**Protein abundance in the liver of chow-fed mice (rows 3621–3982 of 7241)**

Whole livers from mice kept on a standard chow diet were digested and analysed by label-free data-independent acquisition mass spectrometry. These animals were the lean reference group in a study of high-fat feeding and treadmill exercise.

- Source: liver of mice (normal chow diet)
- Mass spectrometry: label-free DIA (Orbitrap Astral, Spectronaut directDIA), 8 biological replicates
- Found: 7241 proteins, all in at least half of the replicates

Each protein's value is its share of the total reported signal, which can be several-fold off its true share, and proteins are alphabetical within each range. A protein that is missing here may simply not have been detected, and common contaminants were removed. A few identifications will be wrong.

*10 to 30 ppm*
Gene	Protein id
Aamdc	Q8R0P4
Abcc9	P70170
Actr10	Q9QZB7
Adam10	O35598
Agfg1	Q8K2K6
Akr1b8	P45377
Amdhd2	Q8JZV7
Angptl3	Q9R182
Apba3	O88888
Apod	P51910
Apof	Q91V80
Apoh	Q01339
Arhgap18	Q8K0Q5
Arhgap42	B2RQE8
Arhgap45	Q3TBD2
Arl2	Q9D0J4
Armc10	Q9D0L7
Arsa	P50428
Ascc1	Q9D8Z1
Aspn	Q99MQ4
Atp5mc3/Atp5mc1	P56384
B4galnt1	Q09200
Bcas2	Q9D287
Bckdk	O55028
Bet1	O35623
Bloc1s1	O55102
Bloc1s5	Q8R015
Bnip3	O55003
Brix1	Q9DCA5
C1galt1	Q9JJ06
Cant1	Q8VCF1
Capg	P24452
Capn7	Q9R1S8
Casp1	P29452
Cbr2	P08074
Ccdc134	Q8C7V8
Cd44	P15379
Cdkal1	Q91WE6
Chka	O54804
Chmp1a	Q921W0
Cideb	O70303
Clcn2	Q9R0A1
Clip1	Q922J3
Clns1a	Q61189
Clock	O08785
Cnot10	Q8BH15
Cog1	Q9Z160
Cog2	Q921L5
Cog4	Q8R1U1
Col5a1	O88207
Commd6	Q3V4B5
Commd7	Q8BG94
Coq7	P97478
Cox15	Q8BJ03
Cpeb2	Q812E0
Cpsf4	Q8BQZ5
Crls1	Q80ZM8
Crp	P14847
Csnk1d	Q9DC28
Ctdsp1	P58466
Ctps1	P70698
Cux1	P53564
Cyba	Q61462
Cybb	Q61093
Cybc1	Q3TYS2
Cyp21	P03940
Dap	Q91XC8
Dazap1	Q9JII5
Dctn3	Q9Z0Y1
Ddx18	Q8K363
Ddx27	Q921N6
Ddx47	Q9CWX9
Ddx50	Q99MJ9
Dennd5b	A2RSQ0
Diablo	Q9JIQ3
Dicer1	Q8R418
Dip2b	Q3UH60
Dis3	Q9CSH3
Dmxl2	Q8BPN8
Dnajc25	A2ALW5
Dnph1	Q80VJ3
Dock1	Q8BUR4
Dop1b	Q3UHQ6
Dph5	Q9CWQ0
Dpm3	Q9D1Q4
Dus3l	Q91XI1
Dut	Q9CQ43
Dync1li2	Q6PDL0
Dyrk1a	Q61214
Elmo2	Q8BHL5
Elovl2	Q9JLJ4
Elovl6	Q920L5
Epb42	P49222
Ergic2	Q9CR89
Esam	Q925F2
Etnk1	Q9D4V0
Evi5	P97366
Exosc10	P56960
Exosc6	Q8BTW3
Exosc9	Q9JHI7
F9	P16294
Fam151b	D3YUE4
Fam3c	Q91VU0
Fam83h	Q148V8
Fcho2	Q3UQN2
Fhit	O89106
Fn3krp	Q8K274
Gdpgp1	Q3TLS3
Gfod2	Q9CYH5
Gga1	Q8R0H9
Ggh	Q9Z0L8
Ghdc	Q99J23
Gjb1	P28230
Glrx2	Q923X4
Gng5	Q80SZ7
Golga4	Q91VW5
Gosr1	O88630
Gpaa1	Q9WTK3
Grm1	P97772
Gsk3b	Q9WV60
Gtf2a1	Q99PM3
Gtpbp1	O08582
Herc2	Q4U2R1
Hint3	Q9CPS6
Hk1	P17710
Hnf1a	P22361
Hook1	Q8BIL5
Hsdl1	Q8BTX9
Hspa12a	Q8K0U4
Hspb1	P14602
Hycc1	Q6P9N1
Icmt	Q9EQK7
Igfals	P70389
Insr	P15208
Ints1	Q6P4S8
Ints4	Q8CIM8
Ipo11	Q8K2V6
Ireb2	Q811J3
Irgq	Q8VIM9
Itga3	Q62470
Itgb2	P11835
Itih3	Q61704
Iws1	Q8C1D8
Kdsr	Q6GV12
Kif1b	Q60575
Kif2a	P28740
Kptn	Q8VCX6
Krt7	Q9DCV7
Lama1	P19137
Lemd2	Q6DVA0
Lgalsl	Q8VED9
Lifr	P42703
Lig3	P97386
Lipc	P27656
Lipe	P54310
Lipt1	Q8VCM4
Lmtk3	Q5XJV6
Lnpk	Q7TQ95
Lrp6	O88572
Lrrfip1	Q3UZ39
Lsg1	Q3UM18
Ltn1	Q6A009
Luc7l	Q9CYI4
Maco1	Q7TQE6
Magi1	Q6RHR9
Man1a2	P39098
Map1b	P14873
Map2k6	P70236
Map6	Q7TSJ2
Mark3	Q03141
Marveld1	Q7TQJ1
Masp1	P98064
Mcm7	Q61881
Mcmbp	Q8R3C0
Mcu	Q3UMR5
Mepce	Q8K3A9
Metap1d	Q9CPW9
Mgat1	P27808
Mib1	Q80SY4
Morf4l1	P60762
Mpg	Q04841
Mprip	P97434
Mrpl2	Q9D773
Mrpl33	Q9CQP0
Mrpl43	Q99N89
Mul1	Q8VCM5
Myd88	P22366
Myl3	P09542
Naa16	Q9DBB4
Naa20	P61600
Naalad2	Q9CZR2
Nadk	P58058
Ndufaf3	Q9JKL4
Ndufaf6	A2AIL4
Nectin1	Q9JKF6
Nek9	Q8K1R7
Nktr	P30415
Nmd3	Q99L48
Nmral1	Q8K2T1
Nop16	Q9CPT5
Ntmt1	Q8R2U4
Nub1	P54729
Nup133	Q8R0G9
Nup153	E9Q3G8
Nup214	Q80U93
Nup43	P59235
Nup50	Q9JIH2
Nup88	Q8CEC0
Ogfr	Q99PG2
Oma1	Q9D8H7
Optn	Q8K3K8
Ormdl2	Q9CQZ0
Otud4	B2RRE7
Otud6b	Q8K2H2
Pacs2	Q3V3Q7
Pank4	Q80YV4
Parp14	Q2EMV9
Parp3	Q3ULW8
Parvb	Q9ES46
Paxip1	Q6NZQ4
Pdp2	Q504M2
Pds5a	Q6A026
Pes1	Q9EQ61
Pex7	P97865
Phip	Q8VDD9
Pigu	Q8K358
Pik3ca	P42337
Pip4p1	Q3TWL2
Pkn2	Q8BWW9
Plekha7	Q3UIL6
Plod1	Q9R0E2
Plrg1	Q922V4
Pltp	P55065
Pmvk	Q9D1G2
Pnkd	Q69ZP3
Pnpla7	A2AJ88
Poglut1	Q8BYB9
Polr2g	P62488
Polr2h	Q923G2
Ppic	P30412
Ppie	Q9QZH3
Ppil1	Q9D0W5
Ppp1r10	Q80W00
Ppp1r12a	Q9DBR7
Ppp1r2	Q9DCL8
Ppp1r3b	Q8C767
Ppp3r1	Q63810
Ppp4r4	Q8C0Y0
Prp4k	Q61136
Prpf18	Q8BM39
Prpf38b	Q80SY5
Prr14	Q7TPN9
Psmg3	Q9CZH3
Ptbp3	Q8BHD7
Ptma	P26350
Ptpn9	O35239
Ptprk	P35822
Pym1	Q8CHP5
Qrsl1	Q9CZN8
Rab12	P35283
Rab22a	P35285
Rab3ip	Q68EF0
Rab43	Q8CG50
Rai14	Q9EP71
Ralb	Q9JIW9
Rap1b	Q99JI6
Rcn1	Q05186
Retreg2	Q6NS82
Ric8a	Q3TIR3
Rin3	P59729
Ripk1	Q60855
Rnf31	Q924T7
Rp2	Q9EPK2
Rpa3	Q9CQ71
Rrs1	Q9CYH6
Rufy1	Q8BIJ7
S100a11	P50543
S100a4	P07091
S1pr1	O08530
Saal1	Q9D2C2
Sae1	Q9R1T2
Sart1	Q9Z315
Scap	Q6GQT6
Sec11c	Q9D8V7
Selenoh	Q3UQA7
Serpina11	Q8CIE0
Serpine2	Q07235
Sf3a2	Q62203
Sfxn3	Q91V61
Sgk2	Q9QZS5
Sh3glb1	Q9JK48
Sh3glb2	Q8R3V5
Shtn1	Q8K2Q9
Slc12a4	Q9JIS8
Slc17a2	Q5SZA1
Slc17a5	Q8BN82
Slc30a7	Q9JKN1
Slc35b2	Q91ZN5
Slc39a7	Q31125
Slk	O54988
Smdt1	Q9DB10
Smim7	Q5RKS2
Smpd1	Q04519
Snf8	Q9CZ28
Soat1	Q61263
Sptlc2	P97363
Sqstm1	Q64337
Srbd1	Q497V5
St3gal4	Q91Y74
Stk38	Q91VJ4
Strn	O55106
Supt6h	Q62383
Surf6	P70279
Synpo2	Q91YE8
Tamm41	Q3TUH1
Taok1	Q5F2E8
Tax1bp3	Q9DBG9
Tbc1d13	Q8R3D1
Tbc1d2b	Q3U0J8
Tcf25	Q8R3L2
Tdrd7	Q8K1H1
Tfip11	Q9ERA6
Tigar	Q8BZA9
Tiprl	Q8BH58
Tm7sf3	Q9CRG1
Tmem186	Q9CR76
Tmem238	A9JSM3
Tnks1bp1	P58871
Toe1	Q9D2E2
Tom1l2	Q5SRX1
Trappc10	Q3TLI0
Trappc2l	Q9JME7
Trappc4	Q9ES56
Trmt11	Q9CWH5
Trmt5	Q9D0C4
Tsr1	Q5SWD9
Ttn	A2ASS6
Tubgcp2	Q921G8
Ube2o	Q6ZPJ3
Ubtf	P25976
Uckl1	Q91YL3
Uqcc2	Q9CQY6
Usp12	Q9D9M2
Usp30	Q3UN04
Utp15	Q8C7V3
Vnn3	Q9QZ25
Vps33a	Q9D2N9
Vwf	Q8CIZ8
Wapl	Q65Z40
Wars2	Q9CYK1
Washc1	Q8VDD8
Wdfy4	E9Q2M9
Wdr18	Q4VBE8
Wdr45	Q91VM3
Wdr48	Q8BH57
Xrn1	P97789
Yif1b	Q9CX30
Zbtb20	Q8K0L9
Zcchc8	Q9CYA6
Zfand1	Q8BFR6
Znf638	Q61464
Zyx	Q62523